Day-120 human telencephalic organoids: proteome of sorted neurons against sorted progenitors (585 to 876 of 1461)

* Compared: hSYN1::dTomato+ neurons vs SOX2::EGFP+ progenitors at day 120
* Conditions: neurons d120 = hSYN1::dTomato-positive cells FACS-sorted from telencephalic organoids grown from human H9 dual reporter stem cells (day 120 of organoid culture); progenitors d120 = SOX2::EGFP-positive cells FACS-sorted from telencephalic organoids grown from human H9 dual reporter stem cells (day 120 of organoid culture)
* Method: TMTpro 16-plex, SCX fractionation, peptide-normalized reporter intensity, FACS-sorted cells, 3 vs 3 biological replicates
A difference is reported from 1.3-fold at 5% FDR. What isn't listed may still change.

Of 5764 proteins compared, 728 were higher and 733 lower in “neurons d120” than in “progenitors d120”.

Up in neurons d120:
* BSCL2 — 1.6-fold, 3/3 agree
* SETMAR — 1.6-fold, 3/3 agree
* LARP6 — 1.6-fold, 3/3 agree
* MAP1B — 1.6-fold, 3/3 agree
* SHOC2 — 1.6-fold, 3/3 agree
* SLC25A11 — 1.6-fold, 3/3 agree
* CAMKK2 — 1.6-fold, 3/3 agree
* TOMM70 — 1.6-fold, 3/3 agree
* MYO5A — 1.6-fold, 3/3 agree
* FAM169A — 1.6-fold, 3/3 agree
* TCEAL3 — 1.5-fold, 3/3 agree
* G3BP2 — 1.5-fold, 3/3 agree
* ACAD8 — 1.5-fold, 3/3 agree
* NCK2 — 1.5-fold, 3/3 agree
* GDPD1 — 1.5-fold, 3/3 agree
* COL3A1 — 1.5-fold, 3/3 agree
* NDRG4 — 1.5-fold, 3/3 agree
* FGF13 — 1.5-fold, 3/3 agree
* CNN2 — 1.5-fold, 3/3 agree
* SLC25A46 — 1.5-fold, 3/3 agree
* ZNF25 — 1.5-fold, 3/3 agree
* PRKAR2B — 1.5-fold, 3/3 agree
* SETD7 — 1.5-fold, 3/3 agree
* AGAP3 — 1.5-fold, 3/3 agree
* FAM107B — 1.5-fold, 3/3 agree
* FBXO6 — 1.5-fold, 3/3 agree
* REM2 — 1.5-fold, 3/3 agree
* STX12 — 1.5-fold, 3/3 agree
* DIRAS1 — 1.5-fold, 3/3 agree
* DLG3 — 1.5-fold, 3/3 agree
* SEPHS2 — 1.5-fold, 3/3 agree
* OPA3 — 1.5-fold, 3/3 agree
* SYNRG — 1.5-fold, 3/3 agree
* PIP4P1 — 1.5-fold, 3/3 agree
* CHD3 — 1.5-fold, 3/3 agree
* IDH3G — 1.5-fold, 3/3 agree
* SEPTIN5 — 1.5-fold, 3/3 agree
* VTI1B — 1.5-fold, 3/3 agree
* RAB12 — 1.5-fold, 3/3 agree
* TMEM192 — 1.5-fold, 3/3 agree
* ATP6V0A1 — 1.5-fold, 3/3 agree
* ERC1 — 1.5-fold, 3/3 agree
* SEPTIN6 — 1.5-fold, 3/3 agree
* TIPRL — 1.5-fold, 3/3 agree
* OPA1 — 1.5-fold, 3/3 agree
* SMS — 1.5-fold, 3/3 agree
* PGM2L1 — 1.5-fold, 3/3 agree
* SRGAP1 — 1.5-fold, 3/3 agree
* MMAA — 1.5-fold, 3/3 agree
* CYRIB — 1.5-fold, 3/3 agree
* DPYSL5 — 1.5-fold, 3/3 agree
* SPATS2L — 1.5-fold, 3/3 agree
* ADD2 — 1.5-fold, 3/3 agree
* ANP32A — 1.5-fold, 3/3 agree
* KRT8 — 1.5-fold, 3/3 agree
* SLC25A12 — 1.5-fold, 3/3 agree
* RAPGEF2 — 1.5-fold, 3/3 agree
* LONRF2 — 1.5-fold, 3/3 agree
* FSD1L — 1.5-fold, 3/3 agree
* YWHAH — 1.5-fold, 3/3 agree
* NIPSNAP1 — 1.5-fold, 3/3 agree
* GALC — 1.5-fold, 3/3 agree
* GPM6A — 1.5-fold, 3/3 agree
* RTCA — 1.5-fold, 3/3 agree
* RBMXL1 — 1.5-fold, 3/3 agree
* AKAP1 — 1.5-fold, 3/3 agree
* GBA1 — 1.5-fold, 3/3 agree
* MACO1 — 1.5-fold, 3/3 agree
* GBA2 — 1.5-fold, 3/3 agree
* TIMM23 — 1.5-fold, 3/3 agree
* NCDN — 1.5-fold, 3/3 agree
* PPCS — 1.5-fold, 3/3 agree
* TRIM2 — 1.5-fold, 3/3 agree
* AGK — 1.5-fold, 3/3 agree
* VPS26B — 1.5-fold, 3/3 agree
* VKORC1L1 — 1.5-fold, 3/3 agree
* STMN1 — 1.5-fold, 3/3 agree
* DOLPP1 — 1.5-fold, 3/3 agree
* TMED7 — 1.5-fold, 3/3 agree
* MADD — 1.5-fold, 3/3 agree
* NME3 — 1.5-fold, 3/3 agree
* SYT1 — 1.5-fold, 3/3 agree
* INPP5F — 1.5-fold, 3/3 agree
* RTN4 — 1.5-fold, 3/3 agree
* CLPP — 1.5-fold, 3/3 agree
* ARMCX2 — 1.5-fold, 3/3 agree
* STMN3 — 1.5-fold, 3/3 agree
* DNAJC12 — 1.5-fold, 3/3 agree
* EML1 — 1.5-fold, 3/3 agree
* IDH3B — 1.5-fold, 3/3 agree
* ACO2 — 1.5-fold, 3/3 agree
* MGST3 — 1.5-fold, 3/3 agree
* MDH2 — 1.5-fold, 3/3 agree
* SYNE1 — 1.5-fold, 3/3 agree
* TANC2 — 1.5-fold, 3/3 agree
* ARPC5 — 1.5-fold, 3/3 agree
* TP53BP1 — 1.5-fold, 3/3 agree
* PDF — 1.5-fold, 3/3 agree
* GSN — 1.5-fold, 3/3 agree
* RANBP6 — 1.5-fold, 3/3 agree
* NECAP1 — 1.5-fold, 3/3 agree
* CACNA2D1 — 1.5-fold, 3/3 agree
* ARMC10 — 1.5-fold, 3/3 agree
* RUFY3 — 1.5-fold, 3/3 agree
* RETREG2 — 1.5-fold, 3/3 agree
* ETHE1 — 1.5-fold, 3/3 agree
* AP3M2 — 1.5-fold, 3/3 agree
* PFKFB2 — 1.5-fold, 3/3 agree
* PDE4DIP — 1.5-fold, 3/3 agree
* FRMD4A — 1.5-fold, 3/3 agree
* NOL4L — 1.5-fold, 3/3 agree
* ALDH1B1 — 1.5-fold, 3/3 agree
* ARHGAP39 — 1.5-fold, 3/3 agree
* UQCC6 — 1.5-fold, 3/3 agree
* IDH3A — 1.5-fold, 3/3 agree
* SOX11 — 1.5-fold, 3/3 agree
* PRKACB — 1.5-fold, 3/3 agree
* DLGAP4 — 1.5-fold, 3/3 agree
* GAREM1 — 1.5-fold, 3/3 agree
* HMCES — 1.5-fold, 3/3 agree
* FHL3 — 1.5-fold, 3/3 agree
* MTRES1 — 1.4-fold, 3/3 agree
* CLTA — 1.4-fold, 3/3 agree
* SC5D — 1.4-fold, 3/3 agree
* FTH1 — 1.4-fold, 3/3 agree
* LPGAT1 — 1.4-fold, 3/3 agree
* BRSK2 — 1.4-fold, 3/3 agree
* VDAC1 — 1.4-fold, 3/3 agree
* PAFAH1B1 — 1.4-fold, 3/3 agree
* GPHN — 1.4-fold, 3/3 agree
* ABHD10 — 1.4-fold, 3/3 agree
* PFKM — 1.4-fold, 3/3 agree
* HP1BP3 — 1.4-fold, 3/3 agree
* NDRG1 — 1.4-fold, 3/3 agree
* MTX1 — 1.4-fold, 3/3 agree
* LACTB — 1.4-fold, 3/3 agree
* MTCH2 — 1.4-fold, 3/3 agree
* WDR37 — 1.4-fold, 3/3 agree
* ATP6V0D1 — 1.4-fold, 3/3 agree
* CTIF — 1.4-fold, 3/3 agree
* NDUFS8 — 1.4-fold, 3/3 agree
* CTSB — 1.4-fold, 3/3 agree
* RNMT — 1.4-fold, 3/3 agree
* MACROD2 — 1.4-fold, 3/3 agree
* GMDS — 1.4-fold, 3/3 agree
* GNAO1 — 1.4-fold, 3/3 agree

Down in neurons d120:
* ITGB1 — 1.7-fold, 3/3 agree
* GLTP — 1.7-fold, 3/3 agree
* AS3MT — 1.7-fold, 3/3 agree
* FKBP10 — 1.7-fold, 3/3 agree
* MIS12 — 1.7-fold, 3/3 agree
* ARHGEF6 — 1.7-fold, 3/3 agree
* IPO8 — 1.7-fold, 3/3 agree
* NPAS3 — 1.7-fold, 3/3 agree
* SFXN5 — 1.7-fold, 3/3 agree
* EPS15 — 1.7-fold, 3/3 agree
* DNMT1 — 1.7-fold, 3/3 agree
* RLIG1 — 1.7-fold, 3/3 agree
* CEP192 — 1.7-fold, 3/3 agree
* ANXA5 — 1.7-fold, 3/3 agree
* FUBP3 — 1.7-fold, 3/3 agree
* SH3GLB1 — 1.7-fold, 3/3 agree
* CYP20A1 — 1.6-fold, 3/3 agree
* DST — 1.6-fold, 3/3 agree
* RAVER2 — 1.6-fold, 3/3 agree
* IFT56 — 1.6-fold, 3/3 agree
* POLE4 — 1.6-fold, 3/3 agree
* ACBD5 — 1.6-fold, 3/3 agree
* ARHGEF1 — 1.6-fold, 3/3 agree
* MTARC1 — 1.6-fold, 3/3 agree
* RIF1 — 1.6-fold, 3/3 agree
* HNMT — 1.6-fold, 3/3 agree
* PALLD — 1.6-fold, 3/3 agree
* POC1A — 1.6-fold, 3/3 agree
* STK39 — 1.6-fold, 3/3 agree
* RFC5 — 1.6-fold, 3/3 agree
* STAG2 — 1.6-fold, 3/3 agree
* BSG — 1.6-fold, 3/3 agree
* EPB41L5 — 1.6-fold, 3/3 agree
* DOCK11 — 1.6-fold, 3/3 agree
* MAT2B — 1.6-fold, 3/3 agree
* PCM1 — 1.6-fold, 3/3 agree
* OXR1 — 1.6-fold, 3/3 agree
* NAA16 — 1.6-fold, 3/3 agree
* PEA15 — 1.6-fold, 3/3 agree
* MRC2 — 1.6-fold, 3/3 agree
* IFT81 — 1.6-fold, 3/3 agree
* USP28 — 1.6-fold, 3/3 agree
* PAICS — 1.6-fold, 3/3 agree
* TRIM5 — 1.6-fold, 3/3 agree
* PM20D2 — 1.6-fold, 3/3 agree
* MTTP — 1.6-fold, 3/3 agree
* AFG2B — 1.6-fold, 3/3 agree
* APAF1 — 1.6-fold, 3/3 agree
* SUCLG2 — 1.6-fold, 3/3 agree
* ARHGAP17 — 1.6-fold, 3/3 agree
* UBE2E1 — 1.6-fold, 3/3 agree
* SCP2 — 1.6-fold, 3/3 agree
* TRIM47 — 1.6-fold, 3/3 agree
* MPDZ — 1.6-fold, 3/3 agree
* SMAD2 — 1.6-fold, 3/3 agree
* TXNDC12 — 1.6-fold, 3/3 agree
* AFG2A — 1.6-fold, 3/3 agree
* RPA1 — 1.6-fold, 3/3 agree
* ZNF800 — 1.6-fold, 3/3 agree
* PEG10 — 1.6-fold, 3/3 agree
* SPDL1 — 1.6-fold, 3/3 agree
* ITGA2 — 1.6-fold, 3/3 agree
* PLOD2 — 1.6-fold, 3/3 agree
* CNP — 1.6-fold, 3/3 agree
* PBXIP1 — 1.6-fold, 3/3 agree
* ARHGEF40 — 1.6-fold, 3/3 agree
* PARD3 — 1.6-fold, 3/3 agree
* MTHFD1 — 1.6-fold, 3/3 agree
* STAT5B — 1.6-fold, 3/3 agree
* ARAF — 1.6-fold, 3/3 agree
* PHLPP1 — 1.6-fold, 3/3 agree
* PKP4 — 1.6-fold, 3/3 agree
* H1-2 — 1.6-fold, 3/3 agree
* RHOC — 1.6-fold, 3/3 agree
* SERPINB6 — 1.6-fold, 3/3 agree
* PDLIM5 — 1.6-fold, 3/3 agree
* CA2 — 1.6-fold, 3/3 agree
* SLC4A7 — 1.6-fold, 3/3 agree
* NUDT1 — 1.6-fold, 3/3 agree
* UNC45A — 1.6-fold, 3/3 agree
* DTYMK — 1.6-fold, 3/3 agree
* GSTCD — 1.6-fold, 3/3 agree
* NAP1L1 — 1.6-fold, 3/3 agree
* PEX19 — 1.6-fold, 3/3 agree
* UNC119B — 1.5-fold, 3/3 agree
* CHEK2 — 1.5-fold, 3/3 agree
* IVNS1ABP — 1.5-fold, 3/3 agree
* MTFR1 — 1.5-fold, 3/3 agree
* CFAP298 — 1.5-fold, 3/3 agree
* USP13 — 1.5-fold, 3/3 agree
* ISG15 — 1.5-fold, 3/3 agree
* ZNF219 — 1.5-fold, 3/3 agree
* DIAPH2 — 1.5-fold, 3/3 agree
* ABCD3 — 1.5-fold, 3/3 agree
* ERAP1 — 1.5-fold, 3/3 agree
* PNP — 1.5-fold, 3/3 agree
* SAAL1 — 1.5-fold, 3/3 agree
* DNAJC7 — 1.5-fold, 3/3 agree
* EYA3 — 1.5-fold, 3/3 agree
* ITGAV — 1.5-fold, 3/3 agree
* SEPTIN8 — 1.5-fold, 3/3 agree
* IDI1 — 1.5-fold, 3/3 agree
* AASS — 1.5-fold, 3/3 agree
* LIN54 — 1.5-fold, 3/3 agree
* CTNNBIP1 — 1.5-fold, 3/3 agree
* HIP1 — 1.5-fold, 3/3 agree
* CENPC — 1.5-fold, 3/3 agree
* INSM1 — 1.5-fold, 3/3 agree
* KCTD15 — 1.5-fold, 3/3 agree
* IKBKB — 1.5-fold, 3/3 agree
* GPCPD1 — 1.5-fold, 3/3 agree
* RBPJ — 1.5-fold, 3/3 agree
* RIOK2 — 1.5-fold, 3/3 agree
* CCDC88A — 1.5-fold, 3/3 agree
* CIAO2A — 1.5-fold, 3/3 agree
* MAPK14 — 1.5-fold, 3/3 agree
* SPOUT1 — 1.5-fold, 3/3 agree
* P4HA1 — 1.5-fold, 3/3 agree
* DCTD — 1.5-fold, 3/3 agree
* UGDH — 1.5-fold, 3/3 agree
* BEND3 — 1.5-fold, 3/3 agree
* BBX — 1.5-fold, 3/3 agree
* PRTFDC1 — 1.5-fold, 3/3 agree
* SH3RF1 — 1.5-fold, 3/3 agree
* ZBTB20 — 1.5-fold, 3/3 agree
* PRMT3 — 1.5-fold, 3/3 agree
* CROT — 1.5-fold, 3/3 agree
* UEVLD — 1.5-fold, 3/3 agree
* SS18 — 1.5-fold, 3/3 agree
* ACTN1 — 1.5-fold, 3/3 agree
* ANXA11 — 1.5-fold, 3/3 agree
* JAM3 — 1.5-fold, 3/3 agree
* RNF213 — 1.5-fold, 3/3 agree
* MSN — 1.5-fold, 3/3 agree
* ZC3HAV1 — 1.5-fold, 3/3 agree
* PSMG1 — 1.5-fold, 3/3 agree
* GRB10 — 1.5-fold, 3/3 agree
* LIN9 — 1.5-fold, 3/3 agree
* ALDH6A1 — 1.5-fold, 3/3 agree
* MBNL1 — 1.5-fold, 3/3 agree
* TOR3A — 1.5-fold, 3/3 agree
* SMAD5 — 1.5-fold, 3/3 agree
* NCAM2 — 1.5-fold, 3/3 agree
* TUBGCP3 — 1.5-fold, 3/3 agree
* BICD1 — 1.5-fold, 3/3 agree
* MTAP — 1.5-fold, 3/3 agree